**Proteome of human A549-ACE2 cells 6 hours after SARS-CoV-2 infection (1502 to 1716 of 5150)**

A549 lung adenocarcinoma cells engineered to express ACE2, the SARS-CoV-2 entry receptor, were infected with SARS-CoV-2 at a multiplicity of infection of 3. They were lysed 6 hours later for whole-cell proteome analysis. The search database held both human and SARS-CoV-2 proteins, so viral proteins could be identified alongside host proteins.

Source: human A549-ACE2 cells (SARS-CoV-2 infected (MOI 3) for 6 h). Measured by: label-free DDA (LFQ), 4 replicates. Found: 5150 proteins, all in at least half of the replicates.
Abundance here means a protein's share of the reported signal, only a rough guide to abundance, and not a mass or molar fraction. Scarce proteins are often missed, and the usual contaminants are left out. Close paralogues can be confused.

gene,protein,matched species,amount (ppm),seen in
CAT,Catalase,Homo sapiens,73,4/4
LPCAT2,Lysophosphatidylcholine acyltransferase 2,Homo sapiens,73,3/4
AFDN,Afadin,Homo sapiens,73,4/4
PRIM2,DNA primase large subunit,Homo sapiens,73,4/4
ATP5IF1,"ATPase inhibitor, mitochondrial",Homo sapiens,73,4/4
PGM2,Phosphopentomutase,Homo sapiens,73,4/4
S100A13,Protein S100-A13,Homo sapiens,72,4/4
SMNDC1,Survival of motor neuron-related-splicing factor 30,Homo sapiens,72,4/4
MARCKS,Myristoylated alanine-rich C-kinase substrate,Homo sapiens,72,4/4
COPS7B,COP9 signalosome complex subunit 7b,Homo sapiens,72,4/4
PUS7,Pseudouridylate synthase 7 homolog,Homo sapiens,72,4/4
RBM17,Splicing factor 45,Homo sapiens,72,4/4
NUP107,Nuclear pore complex protein Nup107,Homo sapiens,71,4/4
ECI2,Enoyl-CoA delta isomerase 2,Homo sapiens,71,4/4
SH3GLB1,Endophilin-B1,Homo sapiens,71,4/4
COX7C,"Cytochrome c oxidase subunit 7C, mitochondrial",Homo sapiens,71,4/4
DDX39A,ATP-dependent RNA helicase DDX39A,Homo sapiens,71,4/4
FMR1,Fragile X messenger ribonucleoprotein 1,Homo sapiens,71,4/4
ARF5,ADP-ribosylation factor 5,Homo sapiens,70,4/4
MLEC,Malectin,Homo sapiens,70,4/4
MAGED2,Melanoma-associated antigen D2,Homo sapiens,70,4/4
NDUFAB1,"Acyl carrier protein, mitochondrial",Homo sapiens,70,4/4
LSM4,U6 snRNA-associated Sm-like protein LSm4,Homo sapiens,70,4/4
WDR18,WD repeat-containing protein 18,Homo sapiens,69,4/4
UBAP2,Ubiquitin-associated protein 2,Homo sapiens,69,4/4
CD2AP,CD2-associated protein,Homo sapiens,69,4/4
LYPLA2,Acyl-protein thioesterase 2,Homo sapiens,69,4/4
ZNF638,Zinc finger protein 638,Homo sapiens,69,4/4
ANKHD1,Ankyrin repeat and KH domain-containing protein 1,Homo sapiens,69,4/4
ZPR1,Zinc finger protein ZPR1,Homo sapiens,69,4/4
MYCBP,c-Myc-binding protein,Homo sapiens,69,4/4
CRK,Adapter molecule crk,Homo sapiens,69,4/4
PUM1,Pumilio homolog 1,Homo sapiens,69,4/4
HMOX1,Heme oxygenase 1,Homo sapiens,69,4/4
NUP62,Nuclear pore glycoprotein p62,Homo sapiens,69,4/4
PWP2,Periodic tryptophan protein 2 homolog,Homo sapiens,68,4/4
EXOSC4,Exosome complex component RRP41,Homo sapiens,68,4/4
SRPRA,Signal recognition particle receptor subunit alpha,Homo sapiens,68,4/4
VAPB,Vesicle-associated membrane protein-associated protein B/C,Homo sapiens,68,4/4
TACO1,Translational activator of cytochrome c oxidase 1,Homo sapiens,68,4/4
PON2,Serum paraoxonase/arylesterase 2,Homo sapiens,68,4/4
MYO1B,Unconventional myosin-Ib,Homo sapiens,68,4/4
PWP1,Periodic tryptophan protein 1 homolog,Homo sapiens,68,4/4
GLG1,Golgi apparatus protein 1,Homo sapiens,68,4/4
SMARCA4,SWI/SNF-related matrix-associated actin-dependent regulator of chromatin subfamily A member 4,Homo sapiens,68,4/4
HDDC2,5'-deoxynucleotidase HDDC2,Homo sapiens,68,4/4
ATP6V1E1,V-type proton ATPase subunit E 1,Homo sapiens,68,4/4
GPHN,Gephyrin,Homo sapiens,68,4/4
GATAD2A,Transcriptional repressor p66-alpha,Homo sapiens,68,4/4
SDF2L1,Stromal cell-derived factor 2-like protein 1,Homo sapiens,68,4/4
UBQLN2,Ubiquilin-2,Homo sapiens,67,4/4
SNAP29,Synaptosomal-associated protein 29,Homo sapiens,67,4/4
CSK,Tyrosine-protein kinase CSK,Homo sapiens,67,4/4
IMPDH1,Inosine-5'-monophosphate dehydrogenase 1,Homo sapiens,67,4/4
CPSF3,Cleavage and polyadenylation specificity factor subunit 3,Homo sapiens,67,4/4
PELP1,"Proline-, glutamic acid- and leucine-rich protein 1",Homo sapiens,67,4/4
NEDD8,Ubiquitin-like protein NEDD8,Homo sapiens,67,4/4
MAP2K1,Dual specificity mitogen-activated protein kinase kinase 1,Homo sapiens,67,4/4
RPL7L1,Ribosomal protein uL30-like,Homo sapiens,67,4/4
UTP15,U3 small nucleolar RNA-associated protein 15 homolog,Homo sapiens,67,4/4
SPTLC1,Serine palmitoyltransferase 1,Homo sapiens,67,4/4
GSTM3,Glutathione S-transferase Mu 3,Homo sapiens,67,4/4
COX6C,Cytochrome c oxidase subunit 6C,Homo sapiens,67,4/4
POLDIP3,Polymerase delta-interacting protein 3,Homo sapiens,67,4/4
NMT1,Glycylpeptide N-tetradecanoyltransferase 1,Homo sapiens,67,4/4
PDCD10,Programmed cell death protein 10,Homo sapiens,67,4/4
EHD4,EH domain-containing protein 4,Homo sapiens,66,4/4
OGFOD1,Prolyl 3-hydroxylase OGFOD1,Homo sapiens,66,4/4
RFC4,Replication factor C subunit 4,Homo sapiens,66,4/4
TMA7,Translation machinery-associated protein 7,Homo sapiens,66,3/4
STAG2,Cohesin subunit SA-2,Homo sapiens,66,4/4
HDAC1,Histone deacetylase 1,Homo sapiens,66,4/4
MVP,Major vault protein,Homo sapiens,66,4/4
GTF3C1,General transcription factor 3C polypeptide 1,Homo sapiens,66,4/4
CUL2,Cullin-2,Homo sapiens,66,4/4
ACO1,Cytoplasmic aconitate hydratase,Homo sapiens,66,4/4
MAP2K2,Dual specificity mitogen-activated protein kinase kinase 2,Homo sapiens,66,4/4
TES,Testin,Homo sapiens,65,4/4
EEA1,Early endosome antigen 1,Homo sapiens,65,4/4
EEF1A2,Elongation factor 1-alpha 2,Homo sapiens,65,4/4
PPIH,Peptidyl-prolyl cis-trans isomerase H,Homo sapiens,65,4/4
ENY2,Transcription and mRNA export factor ENY2,Homo sapiens,65,4/4
GNAS,Guanine nucleotide-binding protein G(s) subunit alpha isoforms short,Homo sapiens,64,4/4
TNKS1BP1,182 kDa tankyrase-1-binding protein,Homo sapiens,64,4/4
EIF4E,Eukaryotic translation initiation factor 4E,Homo sapiens,64,4/4
ROCK2,Rho-associated protein kinase 2,Homo sapiens,64,4/4
CARM1,Histone-arginine methyltransferase CARM1,Homo sapiens,64,4/4
SNX1,Sorting nexin-1,Homo sapiens,64,4/4
TGM2,Protein-glutamine gamma-glutamyltransferase 2,Homo sapiens,64,4/4
NOP16,Nucleolar protein 16,Homo sapiens,64,4/4
ME1,NADP-dependent malic enzyme,Homo sapiens,64,4/4
UGP2,UTP--glucose-1-phosphate uridylyltransferase,Homo sapiens,63,4/4
EDC3,Enhancer of mRNA-decapping protein 3,Homo sapiens,63,4/4
FLII,Protein flightless-1 homolog,Homo sapiens,63,4/4
NDUFA4,Cytochrome c oxidase subunit NDUFA4,Homo sapiens,63,4/4
SCD,Stearoyl-CoA desaturase,Homo sapiens,63,4/4
UQCRQ,Cytochrome b-c1 complex subunit 8,Homo sapiens,63,4/4
HEXB,Beta-hexosaminidase subunit beta,Homo sapiens,63,4/4
EXOSC8,Exosome complex component RRP43,Homo sapiens,63,4/4
NUP43,Nucleoporin Nup43,Homo sapiens,63,4/4
UBE2T,Ubiquitin-conjugating enzyme E2 T,Homo sapiens,63,4/4
NVL,Nuclear valosin-containing protein-like,Homo sapiens,63,4/4
TECR,Very-long-chain enoyl-CoA reductase,Homo sapiens,63,4/4
RFC3,Replication factor C subunit 3,Homo sapiens,63,4/4
KIF2A,Kinesin-like protein KIF2A,Homo sapiens,63,4/4
CPSF2,Cleavage and polyadenylation specificity factor subunit 2,Homo sapiens,63,4/4
DNAJC2,DnaJ homolog subfamily C member 2,Homo sapiens,62,4/4
TM9SF2,Transmembrane 9 superfamily member 2,Homo sapiens,62,4/4
SORD,Sorbitol dehydrogenase,Homo sapiens,62,4/4
QTRT2,Queuine tRNA-ribosyltransferase accessory subunit 2,Homo sapiens,62,4/4
PHF5A,PHD finger-like domain-containing protein 5A,Homo sapiens,62,4/4
MRPS9,Small ribosomal subunit protein uS9m,Homo sapiens,62,4/4
TRIM25,E3 ubiquitin/ISG15 ligase TRIM25,Homo sapiens,62,4/4
PAPSS1,Bifunctional 3'-phosphoadenosine 5'-phosphosulfate synthase 1,Homo sapiens,62,4/4
NHLRC2,NHL repeat-containing protein 2,Homo sapiens,62,4/4
RBM15,RNA-binding protein 15,Homo sapiens,62,4/4
COPS6,COP9 signalosome complex subunit 6,Homo sapiens,62,4/4
MRPS31,Small ribosomal subunit protein mS31,Homo sapiens,62,4/4
TTC4,Tetratricopeptide repeat protein 4,Homo sapiens,62,4/4
LAMTOR5,Ragulator complex protein LAMTOR5,Homo sapiens,62,4/4
HINT2,Adenosine 5'-monophosphoramidase HINT2,Homo sapiens,61,4/4
DDRGK1,DDRGK domain-containing protein 1,Homo sapiens,61,4/4
M,Membrane protein,Severe acute respiratory syndrome coronavirus 2,61,4/4
FAM136A,Protein FAM136A,Homo sapiens,61,4/4
POLA1,DNA polymerase alpha catalytic subunit,Homo sapiens,61,4/4
PPP1R12A,Protein phosphatase 1 regulatory subunit 12A,Homo sapiens,61,4/4
MRPS34,Small ribosomal subunit protein mS34,Homo sapiens,61,4/4
EBP,"3-beta-hydroxysteroid-Delta(8),Delta(7)-isomerase",Homo sapiens,61,4/4
SRSF4,Serine/arginine-rich splicing factor 4,Homo sapiens,61,4/4
PPP4R3A,Serine/threonine-protein phosphatase 4 regulatory subunit 3A,Homo sapiens,61,4/4
ATP5PF,"ATP synthase peripheral stalk subunit F6, mitochondrial",Homo sapiens,61,4/4
REEP5,Receptor expression-enhancing protein 5,Homo sapiens,61,4/4
ZC3H11A,Zinc finger CCCH domain-containing protein 11A,Homo sapiens,61,4/4
MMS19,MMS19 nucleotide excision repair protein homolog,Homo sapiens,60,4/4
TRIP13,Pachytene checkpoint protein 2 homolog,Homo sapiens,60,4/4
NUCB2,Nucleobindin-2,Homo sapiens,60,4/4
KIFBP,KIF-binding protein,Homo sapiens,60,4/4
LYPLA1,Acyl-protein thioesterase 1,Homo sapiens,60,4/4
SLC7A5,Large neutral amino acids transporter small subunit 1,Homo sapiens,60,4/4
GSTK1,Glutathione S-transferase kappa 1,Homo sapiens,60,4/4
MPHOSPH10,U3 small nucleolar ribonucleoprotein protein MPP10,Homo sapiens,60,4/4
BROX,BRO1 domain-containing protein BROX,Homo sapiens,60,4/4
UFC1,Ubiquitin-fold modifier-conjugating enzyme 1,Homo sapiens,60,4/4
DDX20,Probable ATP-dependent RNA helicase DDX20,Homo sapiens,60,4/4
PBDC1,Protein PBDC1,Homo sapiens,60,4/4
ZW10,Centromere/kinetochore protein zw10 homolog,Homo sapiens,60,4/4
COX6A1,"Cytochrome c oxidase subunit 6A1, mitochondrial",Homo sapiens,60,4/4
MACF1,"Microtubule-actin cross-linking factor 1, isoforms 1/2/3/4/5",Homo sapiens,60,4/4
NUP160,Nuclear pore complex protein Nup160,Homo sapiens,60,4/4
PRIM1,DNA primase small subunit,Homo sapiens,59,4/4
DIABLO,Diablo IAP-binding mitochondrial protein,Homo sapiens,59,4/4
AHCYL1,S-adenosylhomocysteine hydrolase-like protein 1,Homo sapiens,59,4/4
P4HA1,Prolyl 4-hydroxylase subunit alpha-1,Homo sapiens,59,4/4
TWF1,Twinfilin-1,Homo sapiens,59,4/4
STRBP,Spermatid perinuclear RNA-binding protein,Homo sapiens,59,4/4
YARS2,"Tyrosine--tRNA ligase, mitochondrial",Homo sapiens,59,4/4
KRR1,KRR1 small subunit processome component homolog,Homo sapiens,59,4/4
OXSR1,Serine/threonine-protein kinase OSR1,Homo sapiens,59,4/4
HSD17B12,Very-long-chain 3-oxoacyl-CoA reductase,Homo sapiens,59,4/4
FTO,Alpha-ketoglutarate-dependent dioxygenase FTO,Homo sapiens,59,4/4
TP53BP1,TP53-binding protein 1,Homo sapiens,59,4/4
AARS2,"Alanine--tRNA ligase, mitochondrial",Homo sapiens,59,4/4
PPP1CC,Serine/threonine-protein phosphatase PP1-gamma catalytic subunit,Homo sapiens,59,4/4
KIF4A,Chromosome-associated kinesin KIF4A,Homo sapiens,59,4/4
SMAP,Small acidic protein,Homo sapiens,58,4/4
PUM3,Pumilio homolog 3,Homo sapiens,58,4/4
LSM6,U6 snRNA-associated Sm-like protein LSm6,Homo sapiens,58,4/4
TST,Thiosulfate sulfurtransferase,Homo sapiens,58,4/4
OSGEP,tRNA N6-adenosine threonylcarbamoyltransferase,Homo sapiens,58,4/4
SPCS2,Signal peptidase complex subunit 2,Homo sapiens,58,4/4
PKN2,Serine/threonine-protein kinase N2,Homo sapiens,58,4/4
SEC61G,Protein transport protein Sec61 subunit gamma,Homo sapiens,58,4/4
APEH,Acylamino-acid-releasing enzyme,Homo sapiens,58,4/4
CD2BP2,CD2 antigen cytoplasmic tail-binding protein 2,Homo sapiens,58,4/4
PRRC2A,Protein PRRC2A,Homo sapiens,58,4/4
GNPDA1,Glucosamine-6-phosphate deaminase 1,Homo sapiens,58,4/4
ARPC1B,Actin-related protein 2/3 complex subunit 1B,Homo sapiens,58,4/4
MGST3,"Glutathione S-transferase 3, mitochondrial",Homo sapiens,58,4/4
HMGA1,High mobility group protein HMG-I/HMG-Y,Homo sapiens,58,2/4
NENF,Neudesin,Homo sapiens,58,4/4
POLD1,DNA polymerase delta catalytic subunit,Homo sapiens,58,4/4
WDHD1,WD repeat and HMG-box DNA-binding protein 1,Homo sapiens,57,4/4
SH3BGRL,Adapter SH3BGRL,Homo sapiens,57,4/4
NLN,"Neurolysin, mitochondrial",Homo sapiens,57,4/4
ZYX,Zyxin,Homo sapiens,57,4/4
FERMT2,Fermitin family homolog 2,Homo sapiens,57,4/4
NIBAN2,Protein Niban 2,Homo sapiens,57,4/4
HCCS,Holocytochrome c-type synthase,Homo sapiens,57,4/4
ATP2B1,Plasma membrane calcium-transporting ATPase 1,Homo sapiens,57,4/4
CYP51A1,Lanosterol 14-alpha demethylase,Homo sapiens,57,4/4
ATP6V1C1,V-type proton ATPase subunit C 1,Homo sapiens,57,4/4
SPR,Sepiapterin reductase,Homo sapiens,57,4/4
ABHD14B,Putative protein-lysine deacylase ABHD14B,Homo sapiens,57,4/4
CLPX,"ATP-dependent clpX-like chaperone, mitochondrial",Homo sapiens,57,4/4
ISOC1,Isochorismatase domain-containing protein 1,Homo sapiens,57,4/4
SLTM,SAFB-like transcription modulator,Homo sapiens,56,4/4
TIA1,Cytotoxic granule associated RNA binding protein TIA1,Homo sapiens,56,4/4
PRPSAP1,Phosphoribosyl pyrophosphate synthase-associated protein 1,Homo sapiens,56,4/4
HSPA2,Heat shock-related 70 kDa protein 2,Homo sapiens,56,4/4
PPP3CA,Protein phosphatase 3 catalytic subunit alpha,Homo sapiens,56,4/4
TBC1D4,TBC1 domain family member 4,Homo sapiens,56,4/4
USP24,Ubiquitin carboxyl-terminal hydrolase 24,Homo sapiens,56,4/4
PSMD9,26S proteasome non-ATPase regulatory subunit 9,Homo sapiens,56,4/4
NOSIP,Nitric oxide synthase-interacting protein,Homo sapiens,56,4/4
MRPS7,Small ribosomal subunit protein uS7m,Homo sapiens,56,4/4
GEMIN4,Gem-associated protein 4,Homo sapiens,56,4/4
CWF19L1,CWF19-like protein 1,Homo sapiens,56,4/4
PLS1,Plastin-1,Homo sapiens,56,4/4
EARS2,"Nondiscriminating glutamyl-tRNA synthetase EARS2, mitochondrial",Homo sapiens,56,4/4
FKBP8,Peptidyl-prolyl cis-trans isomerase FKBP8,Homo sapiens,56,4/4
AP2A2,AP-2 complex subunit alpha-2,Homo sapiens,56,4/4
LIN7C,Protein lin-7 homolog C,Homo sapiens,56,4/4
7a,ORF7a protein,Severe acute respiratory syndrome coronavirus 2,56,4/4
RAB35,Ras-related protein Rab-35,Homo sapiens,56,4/4
OPA1,"Dynamin-like GTPase OPA1, mitochondrial",Homo sapiens,56,4/4